**Microcystin-LR phosphatase pull-down from exponentially growing Saccharomyces cerevisiae versus empty beads**

Beads coupled to microcystin-LR, a toxin that binds the active site of PP1, PP2A, PP4, PP6 and related phosphatases, were used to capture these enzymes and their associated subunits from lysates of yeast growing exponentially in rich glucose medium without drug. Empty beads incubated with lysate serve as the background control.

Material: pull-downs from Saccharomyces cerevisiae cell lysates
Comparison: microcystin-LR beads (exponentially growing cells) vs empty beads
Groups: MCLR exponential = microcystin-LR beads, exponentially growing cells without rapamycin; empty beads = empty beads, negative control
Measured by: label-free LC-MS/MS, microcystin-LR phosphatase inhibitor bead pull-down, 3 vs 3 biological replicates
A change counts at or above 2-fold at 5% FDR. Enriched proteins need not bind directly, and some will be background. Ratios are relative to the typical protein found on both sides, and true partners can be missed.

Of 1740 proteins tested, 81 were enriched.

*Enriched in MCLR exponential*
PPT1 (Serine/threonine-protein phosphatase T) [5400×, 3/3 agree]
SAP185 (SIT4-associating protein SAP185) [2700×, 3/3 agree]
SIT4 (Serine/threonine-protein phosphatase PP1-1) [790×, 3/3 agree]
SAP155 (SIT4-associating protein SAP155) [360×, 3/3 agree]
PHR1 (Deoxyribodipyrimidine photo-lyase, mitochondrial) [270×, 3/3 agree]
SAP190 (SIT4-associating protein SAP190) [270×, 3/3 agree]
PSY2 (Serine/threonine-protein phosphatase 4 regulatory subunit 3) [180×, 3/3 agree]
CMP2 (Serine/threonine-protein phosphatase 2B catalytic subunit A2) [120×, 3/3 agree]
CNA1 (Serine/threonine-protein phosphatase 2B catalytic subunit A1) [94×, 3/3 agree]
GLC7 (Serine/threonine-protein phosphatase PP1-2) [46×, 3/3 agree]
YDL073W (UPF0592 protein YDL073W) [46×, 3/3 agree]
PPH22 (Serine/threonine-protein phosphatase PP2A-2 catalytic subunit) [33×, 3/3 agree]
FDH1/FDH2 (Formate dehydrogenase 1) [22×, 3/3 agree]
PPZ1 (Serine/threonine-protein phosphatase PP-Z1) [15×, 3/3 agree]
PTI1 (Protein PTI1) [11×, 3/3 agree]
TED1 (Protein TED1) [11×, 3/3 agree]
CMD1 (Calmodulin) [8×, 3/3 agree]
FIN1 (Filament protein FIN1) [7.7×, 3/3 agree]
PEX11 (Peroxisomal membrane protein PMP27) [6.8×, 3/3 agree]
DDI1 (DNA damage-inducible protein 1) [5.9×, 3/3 agree]
YGK1 (5'-deoxynucleotidase YGK1) [5.3×, 3/3 agree]
REF2 (RNA end formation protein 2) [5.1×, 3/3 agree]
TPD3 (Protein phosphatase PP2A regulatory subunit A) [5×, 3/3 agree]
SLT2 (Mitogen-activated protein kinase SLT2/MPK1) [4.3×, 3/3 agree]
VPS35 (Vacuolar protein sorting-associated protein 35) [4.1×, 3/3 agree]
PMT4 (Dolichyl-phosphate-mannose--protein mannosyltransferase 4) [4×, 3/3 agree]
GUP1 (Membrane-bound O-acyltransferase GUP1) [3.8×, 3/3 agree]
CPA1 (Carbamoyl phosphate synthase arginine-specific small chain) [3.5×, 3/3 agree]
HRR25 (Casein kinase I homolog HRR25) [3.5×, 3/3 agree]
SWD2 (COMPASS component SWD2) [3.3×, 3/3 agree]
CDC55 (Protein phosphatase PP2A regulatory subunit B) [3.2×, 3/3 agree]
ALG11 (GDP-Man:Man(3)GlcNAc(2)-PP-Dol alpha-1,2-mannosyltransferase) [3×, 3/3 agree]
MIC27 (MICOS complex subunit MIC27) [3×, 3/3 agree]
BUD17 (Putative pyridoxal kinase BUD17) [3×, 3/3 agree]
PHB1 (Prohibitin-1) [3×, 3/3 agree]
ALD6 (Magnesium-activated aldehyde dehydrogenase, cytosolic) [3×, 3/3 agree]
ALE1 (Lysophospholipid acyltransferase) [3×, 3/3 agree]
SOK1 (Protein SOK1) [2.9×, 3/3 agree]
RAD3 (General transcription and DNA repair factor IIH helicase subunit XPD/RAD3) [2.9×, 3/3 agree]
SAC1 (Phosphatidylinositol-3-phosphatase SAC1) [2.9×, 3/3 agree]
RPL11B/RPL11A (Large ribosomal subunit protein uL5B) [2.9×, 3/3 agree]
FUR1 (Uracil phosphoribosyltransferase) [2.9×, 3/3 agree]
SDS23 (Protein SDS23) [2.9×, 3/3 agree]
ERG5 (C-22 sterol desaturase ERG5) [2.9×, 3/3 agree]
MCY1 (Putative mitochondrial cysteine synthase) [2.8×, 3/3 agree]
PHB2 (Prohibitin-2) [2.8×, 3/3 agree]
GSY2 (Glycogen [starch] synthase isoform 2) [2.8×, 3/3 agree]
PEX25 (Peroxisomal membrane protein PEX25) [2.8×, 3/3 agree]
TDA9 (Probable transcription factor TDA9) [2.7×, 3/3 agree]
ELO1 (Fatty acid elongase 1) [2.7×, 3/3 agree]
TAH18 (NADPH-dependent diflavin oxidoreductase 1) [2.6×, 3/3 agree]
MHP1 (MAP-homologous protein 1) [2.5×, 3/3 agree]
STE6 (Alpha-factor-transporting ATPase) [2.5×, 3/3 agree]
AAT1 (Aspartate aminotransferase, mitochondrial) [2.5×, 3/3 agree]
ELO3 (Fatty acid elongase 3) [2.4×, 3/3 agree]
RAF1 (Trans-acting factor D) [2.4×, 3/3 agree]
FMP40 (Protein adenylyltransferase SelO, mitochondrial) [2.3×, 3/3 agree]
YGR122W (Uncharacterized protein YGR122W) [2.2×, 3/3 agree]
GIP3 (GLC7-interacting protein 3) [2.2×, 3/3 agree]
MSN5 (Protein MSN5) [2.2×, 3/3 agree]
APL6 (AP-3 complex subunit beta) [2.1×, 3/3 agree]
PET9 (ADP,ATP carrier protein 2) [2.1×, 3/3 agree]
TIM9 (Mitochondrial import inner membrane translocase subunit TIM9) [2.1×, 3/3 agree]
LYS9 (Saccharopine dehydrogenase [NADP(+), L-glutamate-forming]) [2.1×, 3/3 agree]
MRS6 (Rab proteins geranylgeranyltransferase component A) [2.1×, 3/3 agree]
SSA3 (Heat shock protein SSA3) [2.1×, 3/3 agree]
YET1 (Endoplasmic reticulum transmembrane protein 1) [2.1×, 3/3 agree]
ERG1 (Squalene epoxidase ERG1) [2×, 3/3 agree]
SSE2 (Heat shock protein homolog SSE2) [2×, 3/3 agree]
PCF11 (Protein PCF11) [2×, 3/3 agree]
JIP4 (Uncharacterized protein JIP4) [2×, 3/3 agree]
SSA1 (Heat shock protein SSA1) [2×, 3/3 agree]
ADH2 (Alcohol dehydrogenase 2) [2×, 3/3 agree]

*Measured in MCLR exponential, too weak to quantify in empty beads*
PPG1 (Serine/threonine-protein phosphatase PP2A-like PPG1) [3/3 replicates]
PSY4 (Serine/threonine-protein phosphatase 4 regulatory subunit 2) [3/3 replicates]
PPH21 (Serine/threonine-protein phosphatase PP2A-1 catalytic subunit) [3/3 replicates]
CNB1 (Calcineurin subunit B) [3/3 replicates]
PEX7 (Peroxisomal targeting signal 2 receptor) [3/3 replicates]
EMP65 (Endoplasmic reticulum membrane protein 65) [3/3 replicates]
PPQ1 (Serine/threonine-protein phosphatase PPQ) [3/3 replicates]
ATP23 (Mitochondrial inner membrane protease ATP23) [3/3 replicates]

The catalytic subunits of most microcystin-sensitive phosphatase families are enriched, several (PPG1, PPQ1, PPH21) detected only on the toxin beads, along with regulatory subunits such as the SAP proteins of the Sit4 (PP6) complex, PSY2 and PSY4 of PP4, TPD3 of PP2A and calcineurin B with calmodulin. A few enriched proteins without a known phosphatase connection may be nonspecific bead or toxin binders.